Mediator of DNA damage checkpoint protein 1 (MDC1), Sus scrofa

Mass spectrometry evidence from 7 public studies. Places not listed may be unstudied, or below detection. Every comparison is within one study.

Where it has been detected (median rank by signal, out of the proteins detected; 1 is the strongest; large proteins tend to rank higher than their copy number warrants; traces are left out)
lung; #2800 of 4600 (1 study)
right ventricle; #3100 of 5000 (1 study)
left atrium; #3400 of 5200 (1 study)
pancreas; #3800 of 6500 (2 studies, 3400 to 4100)
endometrium; #3400 of 5100 (1 study)
pancreatic ductal organoids; #4400 of 8300 (1 study)
liver; #3900 of 5600 (1 study)